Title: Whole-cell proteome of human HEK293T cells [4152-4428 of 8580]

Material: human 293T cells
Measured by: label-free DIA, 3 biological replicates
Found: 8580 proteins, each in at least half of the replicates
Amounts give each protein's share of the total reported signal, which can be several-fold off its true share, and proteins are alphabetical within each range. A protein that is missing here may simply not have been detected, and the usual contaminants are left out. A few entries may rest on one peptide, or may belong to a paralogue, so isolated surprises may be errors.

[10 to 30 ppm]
Multidrug resistance-associated protein 1 (ABCC1); ATP-binding cassette sub-family C member 4 (ABCC4); 3-ketoacyl-CoA thiolase, mitochondrial (ACAA2); Actin maturation protease (ACTMAP); Proline-rich AKT1 substrate 1 (AKT1S1); Mitochondrial 10-formyltetrahydrofolate dehydrogenase (ALDH1L2); Anaphase-promoting complex subunit 10 (ANAPC10); Anaphase-promoting complex subunit 5 (ANAPC5); MICOS complex subunit MIC27 (APOOL); Arfaptin-2 (ARFIP2); Rho GTPase-activating protein 30 (ARHGAP30); Rho guanine nucleotide exchange factor 1 (ARHGEF1); Rho guanine nucleotide exchange factor 7 (ARHGEF7); ADP-ribosylation factor-like protein 6-interacting protein 4 (ARL6IP4); Arpin (ARPIN); Acid ceramidase (ASAH1); Arf-GAP with SH3 domain, ANK repeat and PH domain-containing protein 1 (ASAP1); Ankyrin repeat and SOCS box protein 6 (ASB6); Activating signal cointegrator 1 complex subunit 1 (ASCC1); Histone chaperone ASF1A (ASF1A); Abnormal spindle-like microcephaly-associated protein (ASPM); Autophagy-related protein 9A (ATG9A); V-type proton ATPase 116 kDa subunit a 2 (ATP6V0A2); Methylglutaconyl-CoA hydratase, mitochondrial (AUH); Bromodomain adjacent to zinc finger domain protein 2A (BAZ2A).
BCL11 transcription factor A (BCL11A); BCL-6 corepressor (BCOR); Vesicle transport protein SEC20 (BNIP1); BLOC-1-related complex subunit 5 (BORCS5); BLOC-1-related complex subunit 7 (BORCS7); Bromodomain-containing protein 3 (BRD3); UPF0696 protein C11orf68 (C11orf68); Caldesmon (CALD1); Caskin-2 (CASKIN2); E3 SUMO-protein ligase CBX4 (CBX4); G2/mitotic-specific cyclin-B2 (CCNB2); CD44 antigen (CD44); Cell division cycle protein 23 homolog (CDC23); Cell division control protein 45 homolog (CDC45); CDP-diacylglycerol--inositol 3-phosphatidyltransferase (CDIPT); Centrosomal protein of 170 kDa protein B (CEP170B); Centrosomal protein of 41 kDa (CEP41); Centrosomal protein of 85 kDa (CEP85); Chitinase domain-containing protein 1 (CHID1); Charged multivesicular body protein 6 (CHMP6); Protein Churchill (CHURC1); Cip1-interacting zinc finger protein (CIZ1); CLK4-associating serine/arginine rich protein (CLASRP); CCR4-NOT transcription complex subunit 11 (CNOT11); CCR4-NOT transcription complex subunit 4 (CNOT4).
Protein canopy homolog 3 (CNPY3); Conserved oligomeric Golgi complex subunit 7 (COG7); COMM domain-containing protein 10 (COMMD10); COMM domain-containing protein 8 (COMMD8); 2-methoxy-6-polyprenyl-1,4-benzoquinol methylase, mitochondrial (COQ5); Cytochrome c oxidase assembly protein COX20, mitochondrial (COX20); Cleavage stimulation factor subunit 2 tau variant (CSTF2T); Alpha-catulin (CTNNAL1); Dipeptidyl peptidase 1 (CTSC); Cytoplasmic tRNA 2-thiolation protein 1 (CTU1); Cytoplasmic tRNA 2-thiolation protein 2 (CTU2); Cullin-2 (CUL2); DDB1- and CUL4-associated factor 8 (DCAF8); mRNA-decapping enzyme 1B (DCP1B); ATP-dependent RNA helicase DDX19B (DDX19B); Protein DENND6A (DENND6A); Microprocessor complex subunit DGCR8 (DGCR8); Dynein axonemal heavy chain 5 (DNAH5); Aspartyl aminopeptidase (DNPEP); tRNA-dihydrouridine(16/17) synthase [NAD(P)(+)]-like (DUS1L); tRNA-dihydrouridine(47) synthase [NAD(P)(+)]-like (DUS3L); Dual specificity protein phosphatase 12 (DUSP12); Transmembrane 9 superfamily member (E9PSI1); Polycomb protein EED (EED); Histone-lysine N-methyltransferase EHMT2 (EHMT2).
Ectonucleotide pyrophosphatase/phosphodiesterase family member 1 (ENPP1); Endoplasmic reticulum-Golgi intermediate compartment protein 2 (ERGIC2); Ethanolamine kinase 1 (ETNK1); Envoplakin (EVPL); Nuclease EXOG, mitochondrial (EXOG); Protein FAM114A2 (FAM114A2); F-box/LRR-repeat protein 18 (FBXL18); Four and a half LIM domains protein 2 (FHL2); Four and a half LIM domains protein 3 (FHL3); Ketosamine-3-kinase (FN3KRP); UAP56-interacting factor (FYTTD1); Guided entry of tail-anchored proteins factor 1 (GET1); D-glucuronyl C5-epimerase (GLCE); Glycosylated lysosomal membrane protein (GLMP); Glucosamine 6-phosphate N-acetyltransferase (GNPNAT1); Golgin subfamily A member 4 (GOLGA4); Glypican-1 (GPC1); Glycogen synthase kinase-3 beta (GSK3B); General transcription factor IIE subunit 1 (GTF2E1); Guanylate kinase (GUK1); Glucoside xylosyltransferase 1 (GXYLT1); Intracellular hyaluronan-binding protein 4 (HABP4); Hyaluronan and proteoglycan link protein 1 (HAPLN1); HAUS augmin-like complex subunit 1 (HAUS1); HAUS augmin-like complex subunit 4 (HAUS4).
HAUS augmin-like complex subunit 5 (HAUS5); E3 ubiquitin-protein ligase HERC2 (HERC2); Huntingtin-interacting protein 1-related protein (HIP1R); Biotin--protein ligase (HLCS); Abasic site processing protein HMCES (HMCES); Heterogeneous nuclear ribonucleoprotein A1-like 2 (HNRNPA1L2); Heparan sulfate 2-O-sulfotransferase 1 (HS2ST1); Inactive hydroxysteroid dehydrogenase-like protein 1 (HSDL1); Intraflagellar transport protein 52 homolog (IFT52); Inositol monophosphatase 2 (IMPA2); Inhibitor of growth protein 5 (ING5); Integrator complex subunit 1 (INTS1); Integrator complex subunit 4 (INTS4); Interferon regulatory factor 3 (IRF3); E3 ubiquitin-protein ligase Itchy homolog (ITCH); Junctophilin-1 (JPH1); Histone acetyltransferase KAT8 (KAT8); Katanin p60 ATPase-containing subunit A1 (KATNA1); Katanin p80 WD40 repeat-containing subunit B1 (KATNB1); Lysine-specific demethylase 2A (KDM2A); Lysine-specific demethylase 5C (KDM5C); Kinesin-like protein KIF20B (KIF20B); Kinesin-like protein KIF3A (KIF3A); Kelch-like protein 12 (KLHL12); Kinetochore-associated protein 1 (KNTC1).
Legumain (LGMN); Lysophosphatidylcholine acyltransferase 1 (LPCAT1); Melanoma-associated antigen D4 (MAGED4); Microtubule-associated protein 1B (MAP1B); Ensconsin (MAP7); Mitogen-activated protein kinase 8 (MAPK8); Microtubule-associated protein tau (MAPT); Methionine--tRNA ligase, mitochondrial (MARS2); Cell surface glycoprotein MUC18 (MCAM); Mediator of RNA polymerase II transcription subunit 21 (MED21); Mediator of RNA polymerase II transcription subunit 6 (MED6); Methyltransferase-like 26 (METTL26); Protein-L-histidine N-pros-methyltransferase (METTL9); Mitochondrial fission factor (MFF); Muskelin (MKLN1); Target of rapamycin complex subunit LST8 (MLST8); ATPase MORC2 (MORC2); Mitochondrial pyruvate carrier 2 (MPC2); Large ribosomal subunit protein mL42 (MRPL42); Myocardin-related transcription factor A (MRTFA); DNA mismatch repair protein Msh3 (MSH3); Phosphatidylinositol-3,5-bisphosphate 3-phosphatase MTMR6 (MTMR6); Metaxin-3 (MTX3); Mitochondrial ubiquitin ligase activator of NFKB 1 (MUL1); Myc proto-oncogene protein (MYC).
Gamma-soluble NSF attachment protein (NAPG); NBAS subunit of NRZ tethering complex (NBAS); Negative regulator of P-body association (NBDY); NADH dehydrogenase [ubiquinone] 1 alpha subcomplex subunit 6 (NDUFA6); Nipped-B-like protein (NIPBL); Protein NipSnap homolog 3A (NIPSNAP3A); Nischarin (NISCH); Deaminated glutathione amidase (NIT1); Nucleolar protein 8 (NOL8); Numb-like protein (NUMBL); Nuclear pore membrane glycoprotein 210 (NUP210); Nucleoredoxin (NXN); 2'-5'-oligoadenylate synthase 3 (OAS3); Protein odr-4 homolog (ODR4); OTU domain-containing protein 7B (OTUD7B); Ubiquitin thioesterase otulin (OTULIN); Endoplasmic reticulum protein SC65 (P3H4); Prolyl 4-hydroxylase subunit alpha-2 (P4HA2); p21-activated protein kinase-interacting protein 1 (PAK1IP1); Partitioning defective 3 homolog (PARD3); InaD-like protein (PATJ); Pre-B-cell leukemia transcription factor 2 (PBX2); PDZ and LIM domain protein 3 (PDLIM3); 3-phosphoinositide-dependent protein kinase 1 (PDPK1); PDZ domain-containing protein 11 (PDZD11).
Proenkephalin-A (PENK); PHD finger protein 23 (PHF23); Progesterone-induced-blocking factor 1 (PIBF1); E3 ubiquitin-protein ligase Praja-2 (PJA2); Pleckstrin homology domain-containing family A member 1 (PLEKHA1); Arginine/serine-rich protein PNISR (PNISR); Protein O-glucosyltransferase 1 (POGLUT1); DNA polymerase delta subunit 3 (POLD3); DNA polymerase epsilon subunit 2 (POLE2); DNA polymerase subunit gamma-2 (POLG2); DNA-directed RNA polymerase III subunit RPC10 (POLR3K); Protein O-linked-mannose beta-1,4-N-acetylglucosaminyltransferase 2 (POMGNT2); Apoptosis-stimulating of p53 protein 1 (PPP1R13B); Protein phosphatase 1 regulatory subunit 14B (PPP1R14B); Peptidylprolyl isomerase domain and WD repeat-containing protein 1 (PPWD1); Proline and serine-rich protein 2 (PROSER2); Protein PRR14L (PRR14L); Exopolyphosphatase PRUNE1 (PRUNE1); Tyrosine-protein phosphatase non-receptor type 12 (PTPN12); Peroxisomal membrane protein 2 (PXMP2); Glutamine and serine-rich protein 1 (QSER1); Rab GTPase-activating protein 1 (RABGAP1); Rab5 GDP/GTP exchange factor (RABGEF1); RPA-related protein RADX (RADX); Ran-binding protein 10 (RANBP10).
Ras GTPase-activating protein nGAP (RASAL2); RNA-binding protein 38 (RBM38); RNA-binding protein 45 (RBM45); All-trans-retinol 13,14-reductase (RETSAT); E3 ubiquitin-protein ligase RING1 (RING1); E3 ubiquitin-protein transferase RMND5A (RMND5A); Runt-related transcription factor 3 (RUNX3); Protein S100-A14 (S100A14); Splicing regulator SDE2 (SDE2); Protein transport protein Sec61 subunit alpha isoform 2 (SEC61A2); Histone-lysine N-methyltransferase SETDB1 (SETDB1); SAGA-associated factor 29 (SGF29); E3 ubiquitin-protein ligase SH3RF3 (SH3RF3); SLAIN motif-containing protein 2 (SLAIN2); Histone RNA hairpin-binding protein (SLBP); Adenosine 3'-phospho 5'-phosphosulfate transporter 1 (SLC35B2); Sodium-coupled neutral amino acid symporter 2 (SLC38A2); SAFB-like transcription modulator (SLTM); Small integral membrane protein 15 (SMIM15); U11/U12 small nuclear ribonucleoprotein 48 kDa protein (SNRNP48); Sorting nexin-15 (SNX15); Sperm-associated antigen 5 (SPAG5); 28S rRNA (uridine-N(3))-methyltransferase (SPOUT1); Sulfide:quinone oxidoreductase, mitochondrial (SQOR); S1 RNA-binding domain-containing protein 1 (SRBD1).
Suppressor of tumorigenicity 7 protein (ST7); Signal transducing adapter molecule 2 (STAM2); Syntaxin-10 (STX10); Syntaxin-binding protein 4 (STXBP4); Sulfotransferase 1A1 (SULT1A1); Nesprin-1 (SYNE1); TGF-beta-activated kinase 1 and MAP3K7-binding protein 2 (TAB2); Transcriptional adapter 1 (TADA1); Protein TANC1 (TANC1); RISC-loading complex subunit TARBP2 (TARBP2); Deoxyribonuclease TATDN3 (TATDN3); Tax1-binding protein 3 (TAX1BP3); TBC1 domain family member 14 (TBC1D14); TBC1 domain family member 23 (TBC1D23); Telomeric repeat-binding factor 2 (TERF2); Thiamine-triphosphatase (THTPA); Mitochondrial import inner membrane translocase subunit Tim17-A (TIMM17A); Serine/threonine-protein kinase tousled-like 2 (TLK2); Transmembrane protein 131 (TMEM131); Putative divalent cation/proton antiporter TMEM165 (TMEM165); Transmembrane protein 192 (TMEM192); Transmembrane protein 230 (TMEM230); Transportin-2 (TNPO2); Thiopurine S-methyltransferase (TPMT); tRNA (guanine(10)-N(2))-methyltransferase TRMT11 (TRMT11).
tRNA (guanine(37)-N(1))-methyltransferase (TRMT5); Tetraspanin-9 (TSPAN9); 18S rRNA aminocarboxypropyltransferase (TSR3); Transcription termination factor 2 (TTF2); Dual specificity protein kinase TTK (TTK); Tubulin--tyrosine ligase (TTL); UBA-like domain-containing protein 1 (UBALD1); UBX domain-containing protein 6 (UBXN6); Ufm1-specific protease 2 (UFSP2); Actin-binding protein WASF1 (WASF1); tRNA (guanine-N(7)-)-methyltransferase non-catalytic subunit WDR4 (WDR4); WD repeat-containing protein 48 (WDR48); WD repeat-containing protein 55 (WDR55); WD repeat-containing protein 91 (WDR91); WAS/WASL-interacting protein family member 1 (WIPF1); Serine/threonine-protein kinase WNK2 (WNK2); Tyrosine-protein kinase Yes (YES1); Protein YIF1A (YIF1A); Protein YIPF4 (YIPF4); Zinc finger CCHC-type and RNA-binding motif-containing protein 1 (ZCRB1); Zinc finger protein ZIC 2 (ZIC2); MYND-type zinc finger-containing chromatin reader ZMYND8 (ZMYND8); Zinc finger protein 444 (ZNF444); Zinc finger protein 512B (ZNF512B); Zinc finger protein 597 (ZNF597).
Zinc finger protein 768 (ZNF768); Zinc finger protein 830 (ZNF830).